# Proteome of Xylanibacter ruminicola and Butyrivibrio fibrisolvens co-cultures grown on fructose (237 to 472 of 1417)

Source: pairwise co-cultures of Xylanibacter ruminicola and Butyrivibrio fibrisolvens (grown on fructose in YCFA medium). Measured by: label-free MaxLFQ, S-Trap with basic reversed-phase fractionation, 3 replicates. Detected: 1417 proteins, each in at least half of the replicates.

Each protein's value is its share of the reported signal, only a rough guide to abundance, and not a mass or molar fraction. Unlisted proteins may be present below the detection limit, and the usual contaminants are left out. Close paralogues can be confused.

rank	gene_or_accession	description	matched_species	amount (%)	found_in
237	SHH87810.1	tyrosyl-tRNA synthetase	Butyrivibrio fibrisolvens	0.058	3/3
238	SHI53463.1	F-type H+-transporting ATPase subunit delta	Butyrivibrio fibrisolvens	0.058	3/3
239	SHH42804.1	hypothetical protein SAMN02745229_00422	Butyrivibrio fibrisolvens	0.058	3/3
240	SHI20769.1	molecular chaperone DnaJ	Butyrivibrio fibrisolvens	0.057	3/3
241	SHH03667.1	ferredoxin--NADP+ reductase	Butyrivibrio fibrisolvens	0.057	3/3
242	SHI18563.1	multiple sugar transport system substrate-binding protein	Butyrivibrio fibrisolvens	0.056	3/3
243	SHI71951.1	Listeria/Bacterioides repeat-containing protein, partial	Butyrivibrio fibrisolvens	0.056	3/3
244	SHH85794.1	beta-glucosidase	Butyrivibrio fibrisolvens	0.056	3/3
245	SHI46329.1	orotidine-5'-phosphate decarboxylase	Butyrivibrio fibrisolvens	0.056	3/3
246	SHI25488.1	DNA-binding response regulator, OmpR family, contains REC and winged-helix (wHTH) domain	Butyrivibrio fibrisolvens	0.056	3/3
247	SHH69207.1	Alcohol dehydrogenase, class IV	Butyrivibrio fibrisolvens	0.055	3/3
248	SHH13428.1	flotillin	Butyrivibrio fibrisolvens	0.055	3/3
249	SHH13721.1	CxxC motif-containing protein	Butyrivibrio fibrisolvens	0.055	3/3
250	SHJ03122.1	purine-nucleoside phosphorylase	Butyrivibrio fibrisolvens	0.055	3/3
251	SHI53666.1	F-type H+-transporting ATPase subunit epsilon	Butyrivibrio fibrisolvens	0.055	3/3
252	SHI28932.1	transcription elongation factor GreA	Butyrivibrio fibrisolvens	0.055	3/3
253	SHI20707.1	cysteine desulfurase	Butyrivibrio fibrisolvens	0.055	3/3
254	SHH52783.1	phosphotransferase system, enzyme I, PtsI	Butyrivibrio fibrisolvens	0.054	3/3
255	SHI20792.1	molecular chaperone GrpE	Butyrivibrio fibrisolvens	0.054	3/3
256	SHI80164.1	ABC-2 type transport system ATP-binding protein	Butyrivibrio fibrisolvens	0.054	3/3
257	SHI29102.1	Uncharacterized membrane protein YesL	Butyrivibrio fibrisolvens	0.054	3/3
258	SHI51999.1	glucokinase	Butyrivibrio fibrisolvens	0.053	3/3
259	SHI72801.1	aspartyl aminopeptidase	Butyrivibrio fibrisolvens	0.053	3/3
260	SHI96713.1	Cro/C1-type HTH DNA-binding domain-containing protein	Butyrivibrio fibrisolvens	0.053	3/3
261	SHI53182.1	aspartyl-tRNA synthetase	Butyrivibrio fibrisolvens	0.053	3/3
262	SHH94308.1	RNA polymerase Rpb6	Butyrivibrio fibrisolvens	0.052	3/3
263	SHI43357.1	Isoleucyl-tRNA synthetase	Butyrivibrio fibrisolvens	0.052	3/3
264	SHI26885.1	peptide chain release factor 2	Butyrivibrio fibrisolvens	0.052	3/3
265	SHI72592.1	thioredoxin reductase (NADPH)	Butyrivibrio fibrisolvens	0.052	3/3
266	SHI26907.1	preprotein translocase subunit SecE	Butyrivibrio fibrisolvens	0.051	3/3
267	SHI29052.1	methionyl-tRNA synthetase	Butyrivibrio fibrisolvens	0.051	3/3
268	SHI36110.1	uncharacterized protein SAMN02745229_02969	Butyrivibrio fibrisolvens	0.051	3/3
269	SHI39594.1	pyruvate kinase	Butyrivibrio fibrisolvens	0.05	3/3
270	SHI23211.1	histidinol dehydrogenase	Butyrivibrio fibrisolvens	0.05	3/3
271	SHI26914.1	transcription antitermination protein nusG	Butyrivibrio fibrisolvens	0.05	3/3
272	SHJ03314.1	hypothetical protein SAMN02745229_04003	Butyrivibrio fibrisolvens	0.05	3/3
273	SHI26080.1	S-ribosylhomocysteine lyase /quorum-sensing autoinducer 2 (AI-2) synthesis protein LuxS	Butyrivibrio fibrisolvens	0.05	3/3
274	SHH12756.1	oligopeptide transport system ATP-binding protein	Butyrivibrio fibrisolvens	0.05	3/3
275	SHI12585.1	O-acetylhomoserine (thiol)-lyase	Butyrivibrio fibrisolvens	0.049	3/3
276	SHI04428.1	ribose-phosphate pyrophosphokinase	Butyrivibrio fibrisolvens	0.049	3/3
277	SHH89259.1	putative multiple sugar transport system ATP-binding protein	Butyrivibrio fibrisolvens	0.049	3/3
278	SHH03981.1	glucose-1-phosphate adenylyltransferase	Butyrivibrio fibrisolvens	0.049	3/3
279	SHH88488.1	glutamyl-tRNA synthetase	Butyrivibrio fibrisolvens	0.049	3/3
280	SHI10804.1	glucosamine--fructose-6-phosphate aminotransferase (isomerizing)	Butyrivibrio fibrisolvens	0.049	3/3
281	SHI20474.1	rod shape-determining protein MreB	Butyrivibrio fibrisolvens	0.049	3/3
282	SHI20366.1	GDP-L-fucose synthase	Butyrivibrio fibrisolvens	0.048	3/3
283	SHH88205.1	dUTP pyrophosphatase	Butyrivibrio fibrisolvens	0.048	3/3
284	SHI18580.1	multiple sugar transport system ATP-binding protein	Butyrivibrio fibrisolvens	0.048	3/3
285	SHH55143.1	TldD protein	Butyrivibrio fibrisolvens	0.048	3/3
286	SHI12701.1	phosphoglucomutase	Butyrivibrio fibrisolvens	0.048	3/3
287	SHJ10246.1	glutamine synthetase	Butyrivibrio fibrisolvens	0.047	3/3
288	SHH41508.1	hypothetical protein SAMN02745229_00384	Butyrivibrio fibrisolvens	0.047	3/3
289	SHI28617.1	Phosphomannomutase	Butyrivibrio fibrisolvens	0.047	3/3
290	SHI20070.1	dipeptidase	Butyrivibrio fibrisolvens	0.047	3/3
291	SHH70477.1	Sugar (pentulose or hexulose) kinase	Butyrivibrio fibrisolvens	0.046	3/3
292	SHI53861.1	UDP-glucose 4-epimerase	Butyrivibrio fibrisolvens	0.046	3/3
293	SHI17354.1	flagellin	Butyrivibrio fibrisolvens	0.046	3/3
294	SHI20048.1	branched-chain amino acid transport system substrate-binding protein	Butyrivibrio fibrisolvens	0.046	3/3
295	SHH03942.1	glucose-1-phosphate adenylyltransferase	Butyrivibrio fibrisolvens	0.046	3/3
296	SHI10847.1	Threonine dehydrogenase	Butyrivibrio fibrisolvens	0.045	3/3
297	SHI20855.1	hypothetical protein SAMN02745229_02096	Butyrivibrio fibrisolvens	0.045	3/3
298	SHI27824.1	Protein of unknown function	Butyrivibrio fibrisolvens	0.045	3/3
299	SHH45713.1	Multidrug efflux pump subunit AcrA (membrane-fusion protein)	Butyrivibrio fibrisolvens	0.045	3/3
300	SHI32951.1	Glycosyltransferase involved in cell wall bisynthesis	Butyrivibrio fibrisolvens	0.045	3/3
301	SHI23123.1	EDD domain protein, DegV family	Butyrivibrio fibrisolvens	0.045	3/3
302	SHH12883.1	oligoendopeptidase F	Butyrivibrio fibrisolvens	0.045	3/3
303	SHH13240.1	hypothetical protein SAMN02745229_00315	Butyrivibrio fibrisolvens	0.045	3/3
304	SHI25959.1	1,4-alpha-glucan branching enzyme	Butyrivibrio fibrisolvens	0.045	3/3
305	SHI88704.1	UDP-glucose 4-epimerase	Butyrivibrio fibrisolvens	0.045	3/3
306	SHI29943.1	asparaginyl-tRNA synthetase	Butyrivibrio fibrisolvens	0.044	3/3
307	SHI98010.1	phosphoglucosamine mutase	Butyrivibrio fibrisolvens	0.044	3/3
308	SHI49446.1	3-oxoacyl-[acyl-carrier-protein] synthase-3	Butyrivibrio fibrisolvens	0.044	3/3
309	SHI85344.1	Xaa-Pro aminopeptidase	Butyrivibrio fibrisolvens	0.044	3/3
310	SHI46573.1	phosphoribosylglycinamide formyltransferase-1	Butyrivibrio fibrisolvens	0.044	3/3
311	SHI27793.1	aspartate-ammonia ligase	Butyrivibrio fibrisolvens	0.044	3/3
312	SHI56293.1	large subunit ribosomal protein L34	Butyrivibrio fibrisolvens	0.044	3/3
313	SHI20371.1	GDPmannose 4,6-dehydratase	Butyrivibrio fibrisolvens	0.044	3/3
314	SHH12792.1	oligopeptide transport system permease protein	Butyrivibrio fibrisolvens	0.044	3/3
315	SHH46515.1	lactaldehyde reductase	Butyrivibrio fibrisolvens	0.043	3/3
316	SHI04344.1	glucose-1-phosphate adenylyltransferase	Butyrivibrio fibrisolvens	0.043	3/3
317	SHI15702.1	Transcriptional regulator, contains XRE-family HTH domain	Butyrivibrio fibrisolvens	0.043	3/3
318	SHI38533.1	zinc-ribbon domain-containing protein	Butyrivibrio fibrisolvens	0.043	3/3
319	SHH87629.1	TldD protein	Butyrivibrio fibrisolvens	0.043	3/3
320	axeA1	Acetylxylan esterase	Xylanibacter ruminicola	0.043	3/3
321	SHI20330.1	hypothetical protein SAMN02745229_02035	Butyrivibrio fibrisolvens	0.043	3/3
322	SHJ07178.1	Nitroreductase	Butyrivibrio fibrisolvens	0.043	3/3
323	SHH66942.1	saccharopine dehydrogenase (NAD+, L-lysine forming)	Butyrivibrio fibrisolvens	0.043	3/3
324	SHH88801.1	rod shape-determining protein MreB	Butyrivibrio fibrisolvens	0.042	3/3
325	SHH93999.1	hypothetical protein SAMN02745229_01245	Butyrivibrio fibrisolvens	0.042	3/3
326	SHH04023.1	hypothetical protein SAMN02745229_00064	Butyrivibrio fibrisolvens	0.042	3/3
327	SHI20810.1	hypothetical protein SAMN02745229_02092	Butyrivibrio fibrisolvens	0.042	3/3
328	SHJ07053.1	hypothetical protein SAMN02745229_04058	Butyrivibrio fibrisolvens	0.042	3/3
329	SHI28613.1	xylulokinase	Butyrivibrio fibrisolvens	0.042	3/3
330	SHH13877.1	Protein of unknown function	Butyrivibrio fibrisolvens	0.042	3/3
331	SHI27749.1	reactive intermediate/imine deaminase	Butyrivibrio fibrisolvens	0.041	3/3
332	SHI23062.1	Uncharacterized spore protein YtfJ	Butyrivibrio fibrisolvens	0.041	3/3
333	SHI85187.1	threonine synthase	Butyrivibrio fibrisolvens	0.041	3/3
334	SHH11616.1	Nucleoside-diphosphate-sugar epimerase	Butyrivibrio fibrisolvens	0.041	3/3
335	SHI94966.1	hypothetical protein SAMN02745229_03882	Butyrivibrio fibrisolvens	0.041	3/3
336	SHI35976.1	carbamate kinase	Butyrivibrio fibrisolvens	0.041	3/3
337	SHI25986.1	nitrogen fixation protein NifU	Butyrivibrio fibrisolvens	0.041	3/3
338	SHH12823.1	oligopeptide transport system permease protein	Butyrivibrio fibrisolvens	0.04	3/3
339	SHI52903.1	beta-glucosidase	Butyrivibrio fibrisolvens	0.04	3/3
340	SHH13204.1	transcription termination factor Rho	Butyrivibrio fibrisolvens	0.039	3/3
341	SHI31303.1	4Fe-4S single cluster domain-containing protein	Butyrivibrio fibrisolvens	0.039	3/3
342	SHI29994.1	GMP synthase (glutamine-hydrolysing)	Butyrivibrio fibrisolvens	0.039	3/3
343	SHI18369.1	simple sugar transport system ATP-binding protein	Butyrivibrio fibrisolvens	0.039	3/3
344	SHI23010.1	cell division protein ZapA	Butyrivibrio fibrisolvens	0.039	3/3
345	SHI38796.1	dihydrofolate reductase	Butyrivibrio fibrisolvens	0.039	3/3
346	SHI82196.1	ribose transport system substrate-binding protein	Butyrivibrio fibrisolvens	0.039	3/3
347	SHI51755.1	cell division protease FtsH	Butyrivibrio fibrisolvens	0.039	3/3
348	SHJ03344.1	aspartate aminotransferase	Butyrivibrio fibrisolvens	0.039	3/3
349	SHI56425.1	YidC/Oxa1 family membrane protein insertase	Butyrivibrio fibrisolvens	0.039	3/3
350	SHI12876.1	ech hydrogenase subunit C	Butyrivibrio fibrisolvens	0.039	3/3
351	SHJ07141.1	TIGR00266 family protein	Butyrivibrio fibrisolvens	0.038	3/3
352	SHI25997.1	Uncharacterized protein family (UPF0051)	Butyrivibrio fibrisolvens	0.038	3/3
353	SHI80579.1	phosphoserine phosphatase	Butyrivibrio fibrisolvens	0.038	3/3
354	SHI49353.1	[acyl-carrier-protein] S-malonyltransferase	Butyrivibrio fibrisolvens	0.038	3/3
355	SHH47120.1	large conductance mechanosensitive channel	Butyrivibrio fibrisolvens	0.038	3/3
356	SHH52657.1	1-phosphofructokinase	Butyrivibrio fibrisolvens	0.038	3/3
357	SHH56885.1	PadR family transcriptional regulator, regulatory protein PadR	Butyrivibrio fibrisolvens	0.037	2/3
358	SHI61799.1	glutamate-1-semialdehyde 2,1-aminomutase	Butyrivibrio fibrisolvens	0.037	3/3
359	SHI26876.1	preprotein translocase subunit SecA	Butyrivibrio fibrisolvens	0.037	3/3
360	SHI15130.1	hypothetical protein SAMN02745229_01676	Butyrivibrio fibrisolvens	0.037	3/3
361	SHI27777.1	valyl-tRNA synthetase	Butyrivibrio fibrisolvens	0.037	3/3
362	SHH66539.1	gluconate 5-dehydrogenase	Butyrivibrio fibrisolvens	0.037	3/3
363	SHH55110.1	PmbA protein	Butyrivibrio fibrisolvens	0.037	3/3
364	SHJ00222.1	hypothetical protein SAMN02745229_03957	Butyrivibrio fibrisolvens	0.037	3/3
365	SHI20062.1	D-alanine-D-alanine ligase	Butyrivibrio fibrisolvens	0.037	3/3
366	SHH13764.1	Thioredoxin reductase	Butyrivibrio fibrisolvens	0.036	3/3
367	SHI59465.1	Uncharacterized conserved protein YloU, alkaline shock protein (Asp23) family	Butyrivibrio fibrisolvens	0.036	3/3
368	SHI22195.1	L-ascorbate metabolism protein UlaG, beta-lactamase superfamily	Butyrivibrio fibrisolvens	0.036	3/3
369	SHI03632.1	UDP-N-acetylglucosamine 4-epimerase	Butyrivibrio fibrisolvens	0.036	3/3
370	SHI24110.1	glycyl-tRNA synthetase	Butyrivibrio fibrisolvens	0.036	3/3
371	SHI29355.1	Ribosomal 50S subunit-recycling heat shock protein, contains S4 domain	Butyrivibrio fibrisolvens	0.036	2/3
372	SHH41921.1	hypothetical protein SAMN02745229_00397	Butyrivibrio fibrisolvens	0.036	3/3
373	SHI72756.1	SseB protein N-terminal domain-containing protein	Butyrivibrio fibrisolvens	0.036	3/3
374	SHI77667.1	acetolactate synthase, small subunit	Butyrivibrio fibrisolvens	0.035	3/3
375	SHI60082.1	hypothetical protein SAMN02745229_03342	Butyrivibrio fibrisolvens	0.035	3/3
376	SHI25359.1	23S rRNA (guanosine2251-2'-O)-methyltransferase	Butyrivibrio fibrisolvens	0.035	3/3
377	SHI38194.1	beta-1,4-mannooligosaccharide/beta-1,4-mannosyl-N-acetylglucosamine phosphorylase	Butyrivibrio fibrisolvens	0.035	3/3
378	SHI53361.1	F-type H+-transporting ATPase subunit c	Butyrivibrio fibrisolvens	0.035	2/3
379	SHH42765.1	ACT domain-containing protein	Butyrivibrio fibrisolvens	0.035	3/3
380	SHH02919.1	dihydroxy-acid dehydratase	Butyrivibrio fibrisolvens	0.035	3/3
381	SHH47508.1	acetate kinase	Butyrivibrio fibrisolvens	0.035	3/3
382	SHH87911.1	5-methylthioadenosine/S-adenosylhomocysteine deaminase	Butyrivibrio fibrisolvens	0.034	3/3
383	SHI05094.1	small subunit ribosomal protein S1	Butyrivibrio fibrisolvens	0.034	3/3
384	SHI18727.1	xylulose-5-phosphate/fructose-6-phosphate phosphoketolase	Butyrivibrio fibrisolvens	0.034	3/3
385	SHI23329.1	GTP-binding protein	Butyrivibrio fibrisolvens	0.034	3/3
386	SHH89006.1	cell division inhibitor SepF	Butyrivibrio fibrisolvens	0.034	3/3
387	SHI46494.1	5-(carboxyamino)imidazole ribonucleotide mutase	Butyrivibrio fibrisolvens	0.034	3/3
388	SHJ08253.1	acetyl-CoA C-acetyltransferase	Butyrivibrio fibrisolvens	0.034	3/3
389	SHI28945.1	lysyl-tRNA synthetase, class 2	Butyrivibrio fibrisolvens	0.034	3/3
390	SHI20526.1	cell division transport system ATP-binding protein	Butyrivibrio fibrisolvens	0.034	3/3
391	SHH48798.1	GTP-binding protein	Butyrivibrio fibrisolvens	0.033	3/3
392	SHI25432.1	argininosuccinate synthase	Butyrivibrio fibrisolvens	0.033	3/3
393	SHI13319.1	Coenzyme PQQ synthesis protein D (PqqD)	Butyrivibrio fibrisolvens	0.033	2/3
394	SHI18877.1	hypothetical protein SAMN02745229_01983	Butyrivibrio fibrisolvens	0.033	3/3
395	SHI40302.1	protein CcmA, bactofilin family	Butyrivibrio fibrisolvens	0.033	3/3
396	SHI46748.1	ATP-dependent Clp protease ATP-binding subunit ClpC	Butyrivibrio fibrisolvens	0.033	3/3
397	SHI29888.1	hypothetical protein SAMN02745229_02857	Butyrivibrio fibrisolvens	0.033	3/3
398	SHI28575.1	pyruvate formate lyase activating enzyme	Butyrivibrio fibrisolvens	0.032	3/3
399	SHI11750.1	hypothetical protein SAMN02745229_01520	Butyrivibrio fibrisolvens	0.032	3/3
400	SHI26006.1	Fe-S cluster assembly ATP-binding protein	Butyrivibrio fibrisolvens	0.032	3/3
401	SHI28465.1	UDP-galactopyranose mutase	Butyrivibrio fibrisolvens	0.032	3/3
402	SHI52765.1	CubicO group peptidase, beta-lactamase class C family	Butyrivibrio fibrisolvens	0.032	3/3
403	SHI43309.1	zinc-ribbon domain-containing protein	Butyrivibrio fibrisolvens	0.032	3/3
404	SHJ06930.1	Phosphorylase superfamily protein	Butyrivibrio fibrisolvens	0.031	3/3
405	SHI40534.1	4-hydroxy-tetrahydrodipicolinate synthase	Butyrivibrio fibrisolvens	0.031	3/3
406	SHJ04735.1	glutamate-5-semialdehyde dehydrogenase	Butyrivibrio fibrisolvens	0.031	3/3
407	SHI80241.1	ABC-type Na+ efflux pump, permease component	Butyrivibrio fibrisolvens	0.031	3/3
408	SHI11929.1	histidyl-tRNA synthetase	Butyrivibrio fibrisolvens	0.031	3/3
409	SHI13046.1	Capsular polysaccharide biosynthesis protein	Butyrivibrio fibrisolvens	0.031	3/3
410	SHH94227.1	tryptophanyl-tRNA synthetase	Butyrivibrio fibrisolvens	0.031	3/3
411	SHI34729.1	Cell fate regulator YaaT, PSP1 superfamily (controls sporulation, competence, biofilm development)	Butyrivibrio fibrisolvens	0.031	3/3
412	SHI26166.1	hypothetical protein SAMN02745229_02534	Butyrivibrio fibrisolvens	0.031	3/3
413	SHI23129.1	DNA gyrase subunit B	Butyrivibrio fibrisolvens	0.03	3/3
414	SHH94296.1	guanylate kinase	Butyrivibrio fibrisolvens	0.03	3/3
415	SHJ06027.1	transcriptional attenuator, LytR family	Butyrivibrio fibrisolvens	0.03	3/3
416	SHI31365.1	GDSL-like Lipase/Acylhydrolase	Butyrivibrio fibrisolvens	0.03	3/3
417	SHH53941.1	peptide/nickel transport system substrate-binding protein	Butyrivibrio fibrisolvens	0.03	3/3
418	SHH12656.1	oligoendopeptidase, M3 family	Butyrivibrio fibrisolvens	0.029	3/3
419	SHI24225.1	redox-sensing transcriptional repressor	Butyrivibrio fibrisolvens	0.029	3/3
420	SHI24149.1	hypothetical protein SAMN02745229_02313	Butyrivibrio fibrisolvens	0.029	3/3
421	SHI15931.1	adenine phosphoribosyltransferase	Butyrivibrio fibrisolvens	0.029	3/3
422	SHH85143.1	beta-fructofuranosidase	Butyrivibrio fibrisolvens	0.029	3/3
423	SHH82476.1	DNA-binding transcriptional regulator, MocR family, contains an aminotransferase domain	Butyrivibrio fibrisolvens	0.029	3/3
424	SHI50209.1	SH3 domain-containing protein	Butyrivibrio fibrisolvens	0.028	3/3
425	SHI47113.1	Glycosidase	Butyrivibrio fibrisolvens	0.028	3/3
426	SHI29443.1	cell division protease FtsH	Butyrivibrio fibrisolvens	0.028	3/3
427	SHI70019.1	ABC transporter	Butyrivibrio fibrisolvens	0.028	3/3
428	SHH01852.1	thioredoxin	Butyrivibrio fibrisolvens	0.028	3/3
429	SHI39295.1	methionyl-tRNA synthetase	Butyrivibrio fibrisolvens	0.028	3/3
430	SHI04078.1	Glycosyltransferase family 52	Butyrivibrio fibrisolvens	0.028	3/3
431	SHH88629.1	peptidase T	Butyrivibrio fibrisolvens	0.028	3/3
432	SHI56021.1	DNA gyrase subunit A	Butyrivibrio fibrisolvens	0.028	3/3
433	SHI29284.1	prolyl-tRNA synthetase	Butyrivibrio fibrisolvens	0.028	3/3
434	SHI44098.1	4-diphosphocytidyl-2-C-methyl-D-erythritol kinase	Butyrivibrio fibrisolvens	0.028	3/3
435	SHH54367.1	MraZ protein	Butyrivibrio fibrisolvens	0.027	3/3
436	SHI24140.1	GTP-binding protein Era	Butyrivibrio fibrisolvens	0.027	3/3
437	SHI15689.1	DNA topoisomerase-1	Butyrivibrio fibrisolvens	0.027	3/3
438	SHI70475.1	XTP/dITP diphosphohydrolase	Butyrivibrio fibrisolvens	0.027	3/3
439	SHJ13126.1	hypothetical protein SAMN02745229_04136	Butyrivibrio fibrisolvens	0.027	3/3
440	SHI45981.1	Sugar kinase of the NBD/HSP70 family, may contain an N-terminal HTH domain	Butyrivibrio fibrisolvens	0.027	3/3
441	SHI58573.1	4-hydroxy-3-methylbut-2-en-1-yl diphosphate synthase	Butyrivibrio fibrisolvens	0.027	3/3
442	SHI69501.1	SCP-2 sterol transfer family protein	Butyrivibrio fibrisolvens	0.027	3/3
443	SHI42405.1	endo-1,4-beta-xylanase	Butyrivibrio fibrisolvens	0.027	3/3
444	SHJ03756.1	dTDP-4-dehydrorhamnose 3,5-epimerase	Butyrivibrio fibrisolvens	0.027	3/3
445	SHI85400.1	Putative negative regulator of RcsB-dependent stress response	Butyrivibrio fibrisolvens	0.027	3/3
446	SHI15366.1	two-component system, chemotaxis family, response regulator CheB	Butyrivibrio fibrisolvens	0.027	3/3
447	SHI11899.1	uridine kinase	Butyrivibrio fibrisolvens	0.027	3/3
448	SHI53562.1	F-type H+-transporting ATPase subunit gamma	Butyrivibrio fibrisolvens	0.026	3/3
449	SHI11186.1	hypothetical protein SAMN02745229_01472	Butyrivibrio fibrisolvens	0.026	3/3
450	SHI73170.1	CDP-glycerol glycerophosphotransferase	Butyrivibrio fibrisolvens	0.026	3/3
451	SHI92164.1	diaminopimelate epimerase	Butyrivibrio fibrisolvens	0.026	3/3
452	SHH41145.1	manganese-dependent inorganic pyrophosphatase	Butyrivibrio fibrisolvens	0.026	3/3
453	SHI86263.1	hypothetical protein SAMN02745229_03744	Butyrivibrio fibrisolvens	0.026	3/3
454	SHH58513.1	beta-glucosidase	Butyrivibrio fibrisolvens	0.026	3/3
455	SHH87656.1	PmbA protein	Butyrivibrio fibrisolvens	0.026	3/3
456	SHI58472.1	1-deoxy-D-xylulose 5-phosphate reductoisomerase	Butyrivibrio fibrisolvens	0.026	3/3
457	SHI43864.1	dihydroorotate dehydrogenase electron transfer subunit	Butyrivibrio fibrisolvens	0.026	3/3
458	SHI22849.1	Chromosome partitioning ATPase, Mrp family, contains Fe-S cluster	Butyrivibrio fibrisolvens	0.026	3/3
459	SHI13875.1	CTP synthase	Butyrivibrio fibrisolvens	0.026	3/3
460	SHI29708.1	alpha-D-xyloside xylohydrolase	Butyrivibrio fibrisolvens	0.026	3/3
461	SHH48201.1	uridine phosphorylase	Butyrivibrio fibrisolvens	0.026	3/3
462	SHI28345.1	glucose-1-phosphate thymidylyltransferase	Butyrivibrio fibrisolvens	0.026	3/3
463	SHI26001.1	Fe-S cluster assembly protein SufB	Butyrivibrio fibrisolvens	0.025	3/3
464	SHI29915.1	trigger factor	Butyrivibrio fibrisolvens	0.025	3/3
465	SHI90218.1	hypothetical protein SAMN02745229_03809	Butyrivibrio fibrisolvens	0.025	3/3
466	SHI46371.1	orotate phosphoribosyltransferase	Butyrivibrio fibrisolvens	0.025	3/3
467	SHI93598.1	hypothetical protein SAMN02745229_03861	Butyrivibrio fibrisolvens	0.025	3/3
468	SHH88914.1	methylglyoxal synthase	Butyrivibrio fibrisolvens	0.025	3/3
469	SHI28895.1	type III pantothenate kinase	Butyrivibrio fibrisolvens	0.025	3/3
470	SHI93465.1	ABC-type glycerol-3-phosphate transport system, substrate-binding protein	Butyrivibrio fibrisolvens	0.025	3/3
471	SHI47303.1	phosphoribosylformylglycinamidine synthase	Butyrivibrio fibrisolvens	0.025	3/3
472	SHI24356.1	isocitrate dehydrogenase (NADP)	Butyrivibrio fibrisolvens	0.025	3/3